# Organelle assignments of proteins in mock-infected human foreskin fibroblasts at 24 hours (1 to 290 of 1160)

Telomerase-immortalized human foreskin fibroblasts were mock-infected for 24 hours, as uninfected controls for cytomegalovirus infection. Cellular organelles were separated by density gradient fractionation, and proteins were assigned to compartments by the similarity of their fractionation profiles to known markers.

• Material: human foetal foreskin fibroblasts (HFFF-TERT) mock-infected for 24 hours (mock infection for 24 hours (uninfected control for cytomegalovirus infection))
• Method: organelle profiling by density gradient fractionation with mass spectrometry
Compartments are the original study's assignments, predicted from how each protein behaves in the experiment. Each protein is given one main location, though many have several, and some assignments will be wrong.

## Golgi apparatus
symbol	name	note
B4GALT1	Beta-1,4-galactosyltransferase 1	
BPNT2	Golgi-resident adenosine 3',5'-bisphosphate 3'-phosphatase	
CANT1	Soluble calcium-activated nucleotidase 1	
CHST14	Carbohydrate sulfotransferase 14	
DIPK1A	Divergent protein kinase domain 1A	UniProt gives endoplasmic reticulum
DSE	Dermatan-sulfate epimerase	
FAM3C	Protein FAM3C	UniProt gives secreted and cytoplasmic vesicle
GALNT2	Polypeptide N-acetylgalactosaminyltransferase 2	
GALNT5	Polypeptide N-acetylgalactosaminyltransferase 5	
GALNT6	Polypeptide N-acetylgalactosaminyltransferase 6	
GLCE	D-glucuronyl C5-epimerase	
GLG1	Golgi apparatus protein 1	
GLT8D1	Glycosyltransferase 8 domain-containing protein 1	
MAN1A2	Mannosyl-oligosaccharide 1,2-alpha-mannosidase IB	
MAN1B1	Endoplasmic reticulum mannosyl-oligosaccharide 1,2-alpha-mannosidase	UniProt gives endoplasmic reticulum
MAN1C1	Mannosyl-oligosaccharide 1,2-alpha-mannosidase IC	
MAN2A1	Alpha-mannosidase 2	
MCFD2	Multiple coagulation factor deficiency protein 2	
MGAT1	Alpha-1,3-mannosyl-glycoprotein 2-beta-N-acetylglucosaminyltransferase	
MGAT2	Alpha-1,6-mannosyl-glycoprotein 2-beta-N-acetylglucosaminyltransferase	
MGAT5	Alpha-1,6-mannosylglycoprotein 6-beta-N-acetylglucosaminyltransferase A	
POMGNT1	Protein O-linked-mannose beta-1,2-N-acetylglucosaminyltransferase 1	
QSOX2	Sulfhydryl oxidase 2	
SDF2	Stromal cell-derived factor 2	UniProt gives secreted
SDF4	45 kDa calcium-binding protein	
TM9SF1	Transmembrane 9 superfamily member 1	UniProt gives lysosome and cytoplasmic vesicle
TM9SF2	Transmembrane 9 superfamily member 2	
TM9SF3	Transmembrane 9 superfamily member 3	
TM9SF4	Transmembrane 9 superfamily member 4	
UXS1	UDP-glucuronic acid decarboxylase 1	
YIPF3	Protein YIPF3	
YIPF4	Protein YIPF4	

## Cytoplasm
gene	protein_name	note
AARS1	Alanine--tRNA ligase, cytoplasmic	
ACLY	ATP-citrate synthase	
ACO1	Cytoplasmic aconitate hydratase	
ACTC1	Actin, alpha cardiac muscle 1	
ACTG1	Actin, cytoplasmic 2	
ACTR1A	Alpha-centractin	
ACTR3	Actin-related protein 3	
ADH5	Alcohol dehydrogenase class-3	
AHCY	Adenosylhomocysteinase	
AHNAK	Neuroblast differentiation-associated protein AHNAK	UniProt gives nucleus
AIDA	Axin interactor, dorsalization-associated protein	
AK1	Adenylate kinase isoenzyme 1	
AKAP12	A-kinase anchor protein 12	
AKR1B1	Aldo-keto reductase family 1 member B1	
AKR1C2	Aldo-keto reductase family 1 member C2	
AKT1	RAC-alpha serine/threonine-protein kinase	
ALDOA	Fructose-bisphosphate aldolase A	
ANKFY1	Rabankyrin-5	
ANKRD13A	Ankyrin repeat domain-containing protein 13A	UniProt gives cell membrane and late endosome
ANXA1	Annexin A1	
ANXA11	Annexin A11	
ANXA2	Annexin A2	UniProt gives secreted and extracellular space
ANXA4	Annexin A4	UniProt gives zymogen granule membrane
ANXA5	Annexin A5	
ANXA6	Annexin A6	
ANXA7	Annexin A7	
AP1G1	AP-1 complex subunit gamma-1	
APOB	Apolipoprotein B-100	
APRT	Adenine phosphoribosyltransferase	
ARCN1	Coatomer subunit delta	
ARF1	ADP-ribosylation factor 1	UniProt gives Golgi and synapse
ARF4	ADP-ribosylation factor 4	UniProt gives Golgi and membrane
ARF6	ADP-ribosylation factor 6	
ARHGAP1	Rho GTPase-activating protein 1	
ARHGDIA	Rho GDP-dissociation inhibitor 1	
ARL1	ADP-ribosylation factor-like protein 1	UniProt gives Golgi and membrane
ARL3	ADP-ribosylation factor-like protein 3	
ARL6IP1	ADP-ribosylation factor-like protein 6-interacting protein 1	UniProt gives endomembrane system and endoplasmic reticulum
ARPC1A	Actin-related protein 2/3 complex subunit 1A	
ARPC2	Actin-related protein 2/3 complex subunit 2	
ARPC3	Actin-related protein 2/3 complex subunit 3	
ARPC4	Actin-related protein 2/3 complex subunit 4	
ARVCF	Splicing regulator ARVCF	
ASNS	Asparagine synthetase [glutamine-hydrolyzing]	
ATIC	Bifunctional purine biosynthesis protein ATIC	
ATP13A3	Polyamine-transporting ATPase 13A3	UniProt gives recycling endosome membrane and early endosome membrane
ATP6V1A	V-type proton ATPase catalytic subunit A	
ATP6V1B2	V-type proton ATPase subunit B, brain isoform	
ATP6V1C1	V-type proton ATPase subunit C 1	
ATP6V1D	V-type proton ATPase subunit D	
ATP6V1E1	V-type proton ATPase subunit E 1	
ATP6V1H	V-type proton ATPase subunit H	
BAG3	BAG family molecular chaperone regulator 3	
BCAT1	Branched-chain-amino-acid aminotransferase, cytosolic	
BLVRA	Biliverdin reductase A	
BLVRB	Flavin reductase (NADPH)	
BZW1	eIF5-mimic protein 2	
CAB39	Calcium-binding protein 39	
CAMK2D	Calcium/calmodulin-dependent protein kinase type II subunit delta	UniProt gives cell membrane and sarcolemma
CAND1	Cullin-associated NEDD8-dissociated protein 1	
CAP1	Adenylyl cyclase-associated protein 1	UniProt gives cell membrane
CAP2	Adenylyl cyclase-associated protein 2	UniProt gives cell membrane
CAPN1	Calpain-1 catalytic subunit	
CAPN2	Calpain-2 catalytic subunit	
CAPNS1	Calpain small subunit 1	
CAPZA2	F-actin-capping protein subunit alpha-2	
CAPZB	F-actin-capping protein subunit beta	
CARHSP1	Calcium-regulated heat-stable protein 1	
CARS1	Cysteine--tRNA ligase, cytoplasmic	
CAST	Calpastatin	
CBR1	Carbonyl reductase [NADPH] 1	
CCN1	CCN family member 1	UniProt gives secreted
CCT2	T-complex protein 1 subunit beta	
CCT3	T-complex protein 1 subunit gamma	
CCT4	T-complex protein 1 subunit delta	
CCT5	T-complex protein 1 subunit epsilon	
CCT6A	T-complex protein 1 subunit zeta	
CCT7	T-complex protein 1 subunit eta	
CCT8	T-complex protein 1 subunit theta	
CD99	CD99 antigen	UniProt gives membrane
CDC37	Hsp90 co-chaperone Cdc37	
CDV3	Protein CDV3 homolog	
CFL1	Cofilin-1	
CFL2	Cofilin-2	
CHMP2A	Charged multivesicular body protein 2a	UniProt gives late endosome membrane and nucleus
CHMP2B	Charged multivesicular body protein 2b	
CHMP3	Charged multivesicular body protein 3	
CKB	Creatine kinase B-type	
CLCN3	H(+)/Cl(-) exchange transporter 3	UniProt gives early endosome membrane and late endosome membrane
CLIC1	Chloride intracellular channel protein 1	
CLIC4	Chloride intracellular channel protein 4	
CMPK1	UMP-CMP kinase	
CNDP2	Cytosolic non-specific dipeptidase	
CNN1	Calponin-1	
CNN2	Calponin-2	
CNN3	Calponin-3	
COPB1	Coatomer subunit beta	
COPB2	Coatomer subunit beta'	
COPG1	Coatomer subunit gamma-1	
COPS2	COP9 signalosome complex subunit 2	
COPS3	COP9 signalosome complex subunit 3	
COPS6	COP9 signalosome complex subunit 6	
CORO1B	Coronin-1B	
COTL1	Coactosin-like protein	
CPNE1	Copine-1	
CPNE3	Copine-3	
CRIP2	Cysteine-rich protein 2	
CRK	Adapter molecule crk	
CRKL	Crk-like protein	
CSE1L	Exportin-2	
CSNK2B	Casein kinase II subunit beta	UniProt gives nucleus
CSRP1	Cysteine and glycine-rich protein 1	UniProt gives nucleus
CSTB	Cystatin-B	
CTTN	Src substrate cortactin	
DBI	Acyl-CoA-binding protein	UniProt gives endoplasmic reticulum and Golgi
DCUN1D3	DCN1-like protein 3	
DDAH1	N(G),N(G)-dimethylarginine dimethylaminohydrolase 1	
DDAH2	Putative hydrolase DDAH2	
DDB1	DNA damage-binding protein 1	
DNAJA2	DnaJ homolog subfamily A member 2	UniProt gives membrane
DNAJB2	DnaJ homolog subfamily B member 2	
DNAJC13	DnaJ homolog subfamily C member 13	UniProt gives early endosome and early endosome membrane
DPP3	Dipeptidyl peptidase 3	
DPYSL2	Dihydropyrimidinase-related protein 2	
DSTN	Destrin	
DYNLRB1	Dynein light chain roadblock-type 1	
ECE1	Endothelin-converting enzyme 1	UniProt gives cell membrane
EEF1A1	Elongation factor 1-alpha 1	
EEF2	Elongation factor 2	
EFHD2	EF-hand domain-containing protein D2	UniProt gives membrane raft
EHD1	EH domain-containing protein 1	UniProt gives recycling endosome membrane and early endosome membrane
EHD4	EH domain-containing protein 4	UniProt gives early endosome membrane and recycling endosome membrane
EIF3A	Eukaryotic translation initiation factor 3 subunit A	
EIF3B	Eukaryotic translation initiation factor 3 subunit B	
EIF3C	Eukaryotic translation initiation factor 3 subunit C	
EIF3I	Eukaryotic translation initiation factor 3 subunit I	
EIF3K	Eukaryotic translation initiation factor 3 subunit K	
EIF3L	Eukaryotic translation initiation factor 3 subunit L	
EIF3M	Eukaryotic translation initiation factor 3 subunit M	
EIF4A1	Eukaryotic initiation factor 4A-I	
EIF4B	Eukaryotic translation initiation factor 4B	
EIF4G1	Eukaryotic translation initiation factor 4 gamma 1	
EIF4G2	Eukaryotic translation initiation factor 4 gamma 2	
EIF5	Eukaryotic translation initiation factor 5	
ELOB	Elongin-B	UniProt gives nucleus
ENO1	Alpha-enolase	
EPG5	Ectopic P granules protein 5 homolog	
ESD	S-formylglutathione hydrolase	
ETF1	Eukaryotic peptide chain release factor subunit 1	
EXOC8	Exocyst complex component 8	
FAM114A1	Protein NOXP20	
FASN	Fatty acid synthase	
FBLIM1	Filamin-binding LIM protein 1	
FDPS	Farnesyl pyrophosphate synthase	
FERMT2	Fermitin family homolog 2	
FHL1	Four and a half LIM domains protein 1	
FHL2	Four and a half LIM domains protein 2	
FKBP1A	Peptidyl-prolyl cis-trans isomerase FKBP1A	
FKBP4	Peptidyl-prolyl cis-trans isomerase FKBP4	
FNTA	Protein farnesyltransferase/geranylgeranyltransferase type-1 subunit alpha	
FSCN1	Fascin	
FYCO1	FYVE and coiled-coil domain-containing protein 1	
G6PD	Glucose-6-phosphate 1-dehydrogenase	
GAPDH	Glyceraldehyde-3-phosphate dehydrogenase	
GBE1	1,4-alpha-glucan-branching enzyme	
GDI1	Rab GDP dissociation inhibitor alpha	
GDI2	Rab GDP dissociation inhibitor beta	
GET3	ATPase GET3	
GFPT1	Glutamine--fructose-6-phosphate aminotransferase [isomerizing] 1	
GLO1	Lactoylglutathione lyase	
GLRX	Glutaredoxin-1	
GOLGA2	Golgin subfamily A member 2	
GOT1	Aspartate aminotransferase, cytoplasmic	
GPI	Glucose-6-phosphate isomerase	
GPS1	COP9 signalosome complex subunit 1	
GPX4	Phospholipid hydroperoxide glutathione peroxidase GPX4	
GSN	Gelsolin	
GSPT1	Eukaryotic peptide chain release factor GTP-binding subunit ERF3A	
GSS	Glutathione synthetase	
GSTM3	Glutathione S-transferase Mu 3	
GSTO1	Glutathione S-transferase omega-1	
GYG1	Glycogenin-1	
HARS1	Histidine--tRNA ligase, cytoplasmic	
HERC4	Probable E3 ubiquitin-protein ligase HERC4	
HGS	Hepatocyte growth factor-regulated tyrosine kinase substrate	
HINT1	Adenosine 5'-monophosphoramidase HINT1	
HOOK3	Protein Hook homolog 3	
HPCAL1	Hippocalcin-like protein 1	UniProt gives membrane
HSP90AA1	Heat shock protein HSP 90-alpha	
HSP90AB1	Heat shock protein HSP 90-beta	
HSPA4	Heat shock 70 kDa protein 4	
HSPA8	Heat shock cognate 71 kDa protein	
HSPB1	Heat shock protein beta-1	
HSPB6	Heat shock protein beta-6	
HSPH1	Heat shock protein 105 kDa	
IDH1	Isocitrate dehydrogenase [NADP] cytoplasmic	
IPO7	Importin-7	
IPO9	Importin-9	
ISG15	Ubiquitin-like protein ISG15	
KATNAL2	Katanin p60 ATPase-containing subunit A-like 2	
KCTD12	BTB/POZ domain-containing protein KCTD12	UniProt gives presynaptic cell membrane and postsynaptic cell membrane
KPNA3	Importin subunit alpha-4	
KPNB1	Importin subunit beta-1	
LAMTOR2	Ragulator complex protein LAMTOR2	UniProt gives late endosome membrane and lysosome
LANCL1	Glutathione S-transferase LANCL1	
LASP1	LIM and SH3 domain protein 1	
LDHA	L-lactate dehydrogenase A chain	
LDHB	L-lactate dehydrogenase B chain	
LNPEP	Leucyl-cystinyl aminopeptidase	UniProt gives cell membrane and secreted
LRRC57	Leucine-rich repeat-containing protein 57	UniProt gives membrane
MAP1LC3B	Microtubule-associated protein 1 light chain 3 beta	
MAP2K2	Dual specificity mitogen-activated protein kinase kinase 2	
MAPK1	Mitogen-activated protein kinase 1	
MARCKS	Myristoylated alanine-rich C-kinase substrate	
MDH1	Malate dehydrogenase, cytoplasmic	
MEAK7	MTOR-associated protein MEAK7	
MGLL	Monoglyceride lipase	
MGRN1	E3 ubiquitin-protein ligase MGRN1	
MSN	Moesin	
MT1X	Metallothionein-1X	
MVP	Major vault protein	
NACA	Nascent polypeptide-associated complex subunit alpha, muscle-specific form	
NAGK	N-acetyl-D-glucosamine kinase	
NAP1L1	Nucleosome assembly protein 1-like 1	
NAPA	Alpha-soluble NSF attachment protein	UniProt gives cell membrane
NAPG	Gamma-soluble NSF attachment protein	UniProt gives membrane and Golgi
NARS1	Asparagine--tRNA ligase, cytoplasmic	
NEDD8	Ubiquitin-like protein NEDD8	UniProt gives nucleus
NIBAN1	Protein Niban 1	
NIBAN2	Protein Niban 2	
NME1	Nucleoside diphosphate kinase A	
NME2	Nucleoside diphosphate kinase B	
NPEPPS	Puromycin-sensitive aminopeptidase	
NQO1	NAD(P)H dehydrogenase [quinone] 1	
NRBP1	Nuclear receptor-binding protein	
NSF	Vesicle-fusing ATPase	
NT5C2	Cytosolic purine 5'-nucleotidase	
NUDC	Nuclear migration protein nudC	
OLA1	Obg-like ATPase 1	
OPTN	Optineurin	
OSBP	Oxysterol-binding protein 1	
OSTF1	Osteoclast-stimulating factor 1	
PACSIN2	Protein kinase C and casein kinase substrate in neurons protein 2	
PAFAH1B1	Platelet-activating factor acetylhydrolase IB subunit beta	
PAICS	Bifunctional phosphoribosylaminoimidazole carboxylase/phosphoribosylaminoimidazole succinocarboxamide synthetase	
PAK2	Serine/threonine-protein kinase PAK 2	
PALLD	Palladin	
PAPSS2	Bifunctional 3'-phosphoadenosine 5'-phosphosulfate synthase 2	
PARP4	Protein mono-ADP-ribosyltransferase PARP4	
PCLO	Protein piccolo	UniProt gives presynaptic active zone
PDCD10	Programmed cell death protein 10	
PDCD6IP	Programmed cell death 6-interacting protein	
PDE5A	cGMP-specific 3',5'-cyclic phosphodiesterase	
PDLIM1	PDZ and LIM domain protein 1	
PDLIM2	PDZ and LIM domain protein 2	
PDLIM5	PDZ and LIM domain protein 5	
PEA15	Astrocytic phosphoprotein PEA-15	
PEBP1	Phosphatidylethanolamine-binding protein 1	

The Golgi class is dominated by glycosylation enzymes such as B4GALT1, MAN2A1, MGAT5 and GALNT5. The plasma membrane class includes receptors and adhesion proteins such as PDGFRB, MCAM and catenin delta-1, as expected for fibroblasts.